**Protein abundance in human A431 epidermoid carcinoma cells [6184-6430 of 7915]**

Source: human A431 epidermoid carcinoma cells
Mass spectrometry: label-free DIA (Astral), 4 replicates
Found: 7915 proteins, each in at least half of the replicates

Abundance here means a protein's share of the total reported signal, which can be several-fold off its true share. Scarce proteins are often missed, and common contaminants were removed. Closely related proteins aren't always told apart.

YBX2 – Y-box-binding protein 2: 4.6 ppm
MND1 – Meiotic nuclear division protein 1 homolog: 4.6 ppm
GPRC5C – G-protein coupled receptor family C group 5 member C: 4.6 ppm
FAM120C – Constitutive coactivator of PPAR-gamma-like protein 2: 4.6 ppm
CCDC102A – Coiled-coil domain-containing protein 102A: 4.6 ppm
WRAP73 – WD repeat-containing protein WRAP73: 4.6 ppm
GTPBP2 – GTP-binding protein 2: 4.6 ppm
CMC4 – Cx9C motif-containing protein 4: 4.6 ppm
FIG4 – Polyphosphoinositide phosphatase: 4.6 ppm
GDE1 – Glycerophosphodiester phosphodiesterase 1: 4.6 ppm
TNFRSF10B – Tumor necrosis factor receptor superfamily member 10B: 4.6 ppm
ADRB2 – Beta-2 adrenergic receptor: 4.5 ppm
R3HDM1 – R3H domain-containing protein 1: 4.5 ppm
IFT46 – Intraflagellar transport protein 46 homolog: 4.5 ppm
BORCS6 – BLOC-1-related complex subunit 6: 4.5 ppm
ATG4C – Cysteine protease ATG4C: 4.5 ppm
ZFYVE26 – Zinc finger FYVE domain-containing protein 26: 4.5 ppm
UCK1 – Uridine-cytidine kinase 1: 4.5 ppm
HDAC4 – Histone deacetylase 4: 4.5 ppm
RNF41 – E3 ubiquitin-protein ligase NRDP1: 4.5 ppm
KAT5 – Histone acetyltransferase KAT5: 4.5 ppm
STK11IP – Serine/threonine-protein kinase 11-interacting protein: 4.5 ppm
TSEN2 – tRNA-splicing endonuclease subunit Sen2: 4.5 ppm
SYNJ1 – Synaptojanin-1: 4.5 ppm
DCP2 – m7GpppN-mRNA hydrolase: 4.5 ppm
TRPC4AP – Short transient receptor potential channel 4-associated protein: 4.5 ppm
NFX1 – Transcriptional repressor NF-X1: 4.5 ppm
ZHX3 – Zinc fingers and homeoboxes protein 3: 4.5 ppm
ZNF462 – Zinc finger protein 462: 4.5 ppm
MLF1 – Myeloid leukemia factor 1: 4.5 ppm
ATP9A – Probable phospholipid-transporting ATPase IIA: 4.5 ppm
MLLT6 – Protein AF-17: 4.5 ppm
DPP7 – Dipeptidyl peptidase 2: 4.5 ppm
PCMTD1 – Protein-L-isoaspartate O-methyltransferase domain-containing protein 1: 4.5 ppm
ARRB2 – Beta-arrestin-2: 4.5 ppm
EMSY – BRCA2-interacting transcriptional repressor EMSY: 4.5 ppm
RIN2 – Ras and Rab interactor 2: 4.5 ppm
TMEM184C – Transmembrane protein 184C: 4.5 ppm
THAP11 – THAP domain-containing protein 11: 4.5 ppm
TEP1 – Telomerase protein component 1: 4.5 ppm
BRF1 – Transcription factor IIIB 90 kDa subunit: 4.5 ppm
GNPTG – N-acetylglucosamine-1-phosphotransferase subunit gamma: 4.5 ppm
IFT122 – Intraflagellar transport protein 122 homolog: 4.5 ppm
ZKSCAN1 – Zinc finger protein with KRAB and SCAN domains 1: 4.5 ppm
BAK1 – Bcl-2 homologous antagonist/killer: 4.5 ppm
ALKBH3 – Alpha-ketoglutarate-dependent dioxygenase alkB homolog 3: 4.5 ppm
NAF1 – H/ACA ribonucleoprotein complex non-core subunit NAF1: 4.5 ppm
ASDURF – ASNSD1 upstream open reading frame protein: 4.4 ppm
ATAD5 – ATPase family AAA domain-containing protein 5: 4.4 ppm
FN3K – Fructosamine-3-kinase: 4.4 ppm
IRAK4 – Interleukin-1 receptor-associated kinase 4: 4.4 ppm
CALCOCO1 – Calcium-binding and coiled-coil domain-containing protein 1: 4.4 ppm
TRIML2 – Probable E3 ubiquitin-protein ligase TRIML2: 4.4 ppm
MUTYH – Adenine DNA glycosylase: 4.4 ppm
CLEC2B – C-type lectin domain family 2 member B: 4.4 ppm
GET1 – Guided entry of tail-anchored proteins factor 1: 4.4 ppm
TRIM37 – E3 ubiquitin-protein ligase TRIM37: 4.4 ppm
TASP1 – Threonine aspartase 1: 4.4 ppm
HJURP – Holliday junction recognition protein: 4.4 ppm
PARS2 – Probable proline--tRNA ligase, mitochondrial: 4.4 ppm
GALNS – N-acetylgalactosamine-6-sulfatase: 4.4 ppm
CLSPN – Claspin: 4.4 ppm
SPRYD7 – SPRY domain-containing protein 7: 4.4 ppm
LETMD1 – LETM1 domain-containing protein 1: 4.4 ppm
OGFRL1 – Opioid growth factor receptor-like protein 1: 4.4 ppm
CEP250 – Centrosome-associated protein CEP250: 4.4 ppm
UVRAG – UV radiation resistance-associated gene protein: 4.4 ppm
CASTOR2 – Cytosolic arginine sensor for mTORC1 subunit 2: 4.3 ppm
WDFY3 – WD repeat and FYVE domain-containing protein 3: 4.3 ppm
SPPL2A – Signal peptide peptidase-like 2A: 4.3 ppm
TXNIP – Thioredoxin-interacting protein: 4.3 ppm
CFAP418 – Cilia- and flagella-associated protein 418: 4.3 ppm
HSD17B8 – (3R)-3-hydroxyacyl-CoA dehydrogenase: 4.3 ppm
DTNB – Dystrobrevin beta: 4.3 ppm
FBXO11 – F-box only protein 11: 4.3 ppm
MTRES1 – Mitochondrial transcription rescue factor 1: 4.3 ppm
SEL1L3 – Protein sel-1 homolog 3: 4.3 ppm
MED13L – Mediator of RNA polymerase II transcription subunit 13-like: 4.3 ppm
NFRKB – Nuclear factor related to kappa-B-binding protein: 4.3 ppm
CDKN3 – Cyclin-dependent kinase inhibitor 3: 4.3 ppm
ALKBH4 – Alpha-ketoglutarate-dependent dioxygenase alkB homolog 4: 4.3 ppm
ILRUN – Protein ILRUN: 4.3 ppm
SAPCD2 – Suppressor APC domain-containing protein 2: 4.3 ppm
BRPF1 – Peregrin: 4.3 ppm
ATRIP – ATR-interacting protein: 4.3 ppm
NFATC3 – Nuclear factor of activated T-cells, cytoplasmic 3: 4.3 ppm
TRAPPC9 – Trafficking protein particle complex subunit 9: 4.3 ppm
ZCCHC7 – Zinc finger CCHC domain-containing protein 7: 4.3 ppm
RHPN2 – Rhophilin-2: 4.3 ppm
CFAP97 – Cilia- and flagella-associated protein 97: 4.3 ppm
ECM1 – Extracellular matrix protein 1: 4.3 ppm
CTIF – CBP80/20-dependent translation initiation factor: 4.3 ppm
SMIM26 – Small integral membrane protein 26: 4.3 ppm
STXBP5 – Syntaxin-binding protein 5: 4.3 ppm
RAD9A – Cell cycle checkpoint control protein RAD9A: 4.3 ppm
CNOT6L – CCR4-NOT transcription complex subunit 6-like: 4.3 ppm
RWDD2B – RWD domain-containing protein 2B: 4.2 ppm
PRR12 – Proline-rich protein 12: 4.2 ppm
ALKBH7 – Alpha-ketoglutarate-dependent dioxygenase alkB homolog 7, mitochondrial: 4.2 ppm
WDR4 – tRNA (guanine-N(7)-)-methyltransferase non-catalytic subunit WDR4: 4.2 ppm
PYROXD1 – Pyridine nucleotide-disulfide oxidoreductase domain-containing protein 1: 4.2 ppm
NCOA2 – Nuclear receptor coactivator 2: 4.2 ppm
SUV39H1 – Histone-lysine N-methyltransferase SUV39H1: 4.2 ppm
COQ8A – Atypical kinase COQ8A, mitochondrial: 4.2 ppm
DOCK5 – Dedicator of cytokinesis protein 5: 4.2 ppm
TBCK – TBC domain-containing protein kinase-like protein: 4.2 ppm
SNAPC3 – snRNA-activating protein complex subunit 3: 4.2 ppm
B4GALT5 – Beta-1,4-galactosyltransferase 5: 4.2 ppm
TVP23C/TVP23B – Golgi apparatus membrane protein TVP23 homolog C: 4.2 ppm
IL10RB – Interleukin-10 receptor subunit beta: 4.2 ppm
MRS2 – Magnesium transporter MRS2 homolog, mitochondrial: 4.2 ppm
ZFYVE27 – Protrudin: 4.2 ppm
TNK1 – Non-receptor tyrosine-protein kinase TNK1: 4.2 ppm
SIAE – Sialate O-acetylesterase: 4.2 ppm
NDOR1 – NADPH-dependent diflavin oxidoreductase 1: 4.2 ppm
DMAC2L – ATP synthase subunit s, mitochondrial: 4.2 ppm
FGD4 – FYVE, RhoGEF and PH domain-containing protein 4: 4.2 ppm
MYO9A – Unconventional myosin-IXa: 4.2 ppm
HERC6 – Probable E3 ubiquitin-protein ligase HERC6: 4.2 ppm
SDR39U1 – Epimerase family protein SDR39U1: 4.2 ppm
ARID4A – AT-rich interactive domain-containing protein 4A: 4.2 ppm
TMBIM1 – Protein lifeguard 3: 4.2 ppm
TSC1 – Hamartin: 4.2 ppm
NFIA – Nuclear factor 1 A-type: 4.2 ppm
MAD2L2 – Mitotic spindle assembly checkpoint protein MAD2B: 4.2 ppm
C6orf47 – Uncharacterized protein C6orf47: 4.2 ppm
WWP1 – NEDD4-like E3 ubiquitin-protein ligase WWP1: 4.2 ppm
AGPAT1 – 1-acyl-sn-glycerol-3-phosphate acyltransferase alpha: 4.2 ppm
SLC25A33 – Solute carrier family 25 member 33: 4.2 ppm
TTC7A – Tetratricopeptide repeat protein 7A: 4.2 ppm
ABHD5 – 1-acylglycerol-3-phosphate O-acyltransferase ABHD5: 4.2 ppm
TTC5 – Tetratricopeptide repeat protein 5: 4.1 ppm
COA1 – Cytochrome c oxidase assembly factor 1 homolog: 4.1 ppm
NTAN1 – Protein N-terminal asparagine amidohydrolase: 4.1 ppm
UBE3D – E3 ubiquitin-protein ligase E3D: 4.1 ppm
FBXL20 – F-box/LRR-repeat protein 20: 4.1 ppm
ATP5PF – ATP synthase peripheral stalk subunit F6, mitochondrial: 4.1 ppm
POLR1E – DNA-directed RNA polymerase I subunit RPA49: 4.1 ppm
AKAP11 – A-kinase anchor protein 11: 4.1 ppm
PRKD3 – Serine/threonine-protein kinase D3: 4.1 ppm
BICD1 – Protein bicaudal D homolog 1: 4.1 ppm
NBEAL1 – Neurobeachin-like protein 1: 4.1 ppm
ADCY3 – Adenylate cyclase type 3: 4.1 ppm
NBR1 – Next to BRCA1 gene 1 protein: 4.1 ppm
COX17 – Cytochrome c oxidase copper chaperone: 4.1 ppm
PRKAG2 – 5'-AMP-activated protein kinase subunit gamma-2: 4.1 ppm
USP19 – Ubiquitin carboxyl-terminal hydrolase 19: 4.1 ppm
ZNF511 – Zinc finger protein 511: 4.1 ppm
TIMM22 – Mitochondrial import inner membrane translocase subunit Tim22: 4.1 ppm
ZNF800 – Zinc finger protein 800: 4.1 ppm
INPP5A – Inositol polyphosphate-5-phosphatase A: 4.1 ppm
ALAS1 – 5-aminolevulinate synthase, non-specific, mitochondrial: 4.1 ppm
RFLNB – Refilin-B: 4.1 ppm
STRADA – STE20-related kinase adapter protein alpha: 4.1 ppm
PIAS4 – E3 SUMO-protein ligase PIAS4: 4.1 ppm
CHD9 – Chromodomain-helicase-DNA-binding protein 9: 4.1 ppm
CLCN5 – H(+)/Cl(-) exchange transporter 5: 4.1 ppm
POLG2 – DNA polymerase subunit gamma-2: 4.1 ppm
CNNM4 – Metal transporter CNNM4: 4.1 ppm
RAI1 – Retinoic acid-induced protein 1: 4.1 ppm
TDRD7 – Tudor domain-containing protein 7: 4.1 ppm
TSPAN9 – Tetraspanin-9: 4.1 ppm
CSNK1G1 – Casein kinase I isoform gamma-1: 4.1 ppm
COL12A1 – Collagen alpha-1(XII) chain: 4.1 ppm
GEN1 – Flap endonuclease GEN homolog 1: 4.1 ppm
MCM10 – Protein MCM10 homolog: 4.1 ppm
MELK – Maternal embryonic leucine zipper kinase: 4.1 ppm
SPHK1 – Sphingosine kinase 1: 4.1 ppm
HIRA – Protein HIRA: 4.1 ppm
CLK4 – Dual specificity protein kinase CLK4: 4 ppm
AFAP1L1 – Actin filament-associated protein 1-like 1: 4 ppm
SPINDOC – Spindlin interactor and repressor of chromatin-binding protein: 4 ppm
UNC119 – Protein unc-119 homolog A: 4 ppm
ESPL1 – Separin: 4 ppm
FANCA – Fanconi anemia group A protein: 4 ppm
ATXN7 – Ataxin-7: 4 ppm
SCAP – Sterol regulatory element-binding protein cleavage-activating protein: 4 ppm
PRDM10 – PR domain zinc finger protein 10: 4 ppm
RCE1 – CAAX prenyl protease 2: 4 ppm
TBCEL – Tubulin-specific chaperone cofactor E-like protein: 4 ppm
ZNF668 – Zinc finger protein 668: 4 ppm
PCDHA10 – Protocadherin alpha-10: 4 ppm
SELENON – Selenoprotein N: 4 ppm
TTPAL – Alpha-tocopherol transfer protein-like: 4 ppm
B4GALT4 – Beta-1,4-galactosyltransferase 4: 4 ppm
BRWD1 – Bromodomain and WD repeat-containing protein 1: 4 ppm
WDR73 – Integrator complex assembly factor WDR73: 4 ppm
EFCAB14 – EF-hand calcium-binding domain-containing protein 14: 4 ppm
CCND1 – G1/S-specific cyclin-D1: 4 ppm
TDG – G/T mismatch-specific thymine DNA glycosylase: 4 ppm
XYLT2 – Xylosyltransferase 2: 4 ppm
DTL – Denticleless protein homolog: 4 ppm
FAM110C – Protein FAM110C: 4 ppm
FAM118A – Protein FAM118A: 4 ppm
REPS2 – RalBP1-associated Eps domain-containing protein 2: 4 ppm
RHOBTB3 – Rho-related BTB domain-containing protein 3: 3.9 ppm
OGFOD3 – 2-oxoglutarate and iron-dependent oxygenase domain-containing protein 3: 3.9 ppm
KIAA1191 – Putative monooxygenase p33MONOX: 3.9 ppm
LTBR – Tumor necrosis factor receptor superfamily member 3: 3.9 ppm
FPGT – Fucose-1-phosphate guanylyltransferase: 3.9 ppm
NEK4 – Serine/threonine-protein kinase Nek4: 3.9 ppm
HSP90AB3P – Putative heat shock protein HSP 90-beta-3: 3.9 ppm
ACOT11 – Acyl-coenzyme A thioesterase 11: 3.9 ppm
DSE – Dermatan-sulfate epimerase: 3.9 ppm
IFT172 – Intraflagellar transport protein 172 homolog: 3.9 ppm
ENOSF1 – Mitochondrial enolase superfamily member 1: 3.9 ppm
POLR3H – DNA-directed RNA polymerase III subunit RPC8: 3.9 ppm
NAA38 – N-alpha-acetyltransferase 38, NatC auxiliary subunit: 3.9 ppm
ORAI1 – Calcium release-activated calcium channel protein 1: 3.9 ppm
CAVIN2 – Caveolae-associated protein 2: 3.9 ppm
ITPRIP – Inositol 1,4,5-trisphosphate receptor-interacting protein: 3.9 ppm
SCYL3 – Protein-associating with the carboxyl-terminal domain of ezrin: 3.9 ppm
SLC12A6 – Solute carrier family 12 member 6: 3.9 ppm
GARIN5B – Golgi-associated RAB2 interactor protein 5B: 3.9 ppm
FBLN1 – Fibulin-1: 3.9 ppm
OTUD5 – OTU domain-containing protein 5: 3.9 ppm
HEATR5A – HEAT repeat-containing protein 5A: 3.9 ppm
MSRB3 – Methionine-R-sulfoxide reductase B3: 3.9 ppm
LY75 – Lymphocyte antigen 75: 3.9 ppm
PARD6B – Partitioning defective 6 homolog beta: 3.9 ppm
SDC4 – Syndecan-4: 3.9 ppm
TMEM40 – Transmembrane protein 40: 3.9 ppm
FER – Tyrosine-protein kinase Fer: 3.9 ppm
BORCS5 – BLOC-1-related complex subunit 5: 3.9 ppm
SORBS1 – Sorbin and SH3 domain-containing protein 1: 3.9 ppm
TMEM54 – Transmembrane protein 54: 3.8 ppm
CDK5RAP2 – CDK5 regulatory subunit-associated protein 2: 3.8 ppm
POU2F1 – POU domain, class 2, transcription factor 1: 3.8 ppm
CDKN2C – Cyclin-dependent kinase 4 inhibitor C: 3.8 ppm
VPS13D – Intermembrane lipid transfer protein VPS13D: 3.8 ppm
TSPYL4 – Testis-specific Y-encoded-like protein 4: 3.8 ppm
GTF3C6 – General transcription factor 3C polypeptide 6: 3.8 ppm
GRK6 – G protein-coupled receptor kinase 6: 3.8 ppm
PLEKHG3 – Pleckstrin homology domain-containing family G member 3: 3.8 ppm
BLTP3A – Bridge-like lipid transfer protein family member 3A: 3.8 ppm
AP5Z1 – AP-5 complex subunit zeta-1: 3.8 ppm
FASTK – Fas-activated serine/threonine kinase: 3.8 ppm
CHCHD5 – Coiled-coil-helix-coiled-coil-helix domain-containing protein 5: 3.8 ppm
FUT1 – Galactoside alpha-(1,2)-fucosyltransferase 1: 3.8 ppm
LIMK2 – LIM domain kinase 2: 3.8 ppm
CBX4 – E3 SUMO-protein ligase CBX4: 3.8 ppm
STIM2 – Stromal interaction molecule 2: 3.8 ppm
ARFIP2 – Arfaptin-2: 3.8 ppm
ABCC3 – ATP-binding cassette sub-family C member 3: 3.8 ppm
ZNHIT1 – Zinc finger HIT domain-containing protein 1: 3.8 ppm
SLC23A2 – Solute carrier family 23 member 2: 3.8 ppm
CCNL1 – Cyclin-L1: 3.8 ppm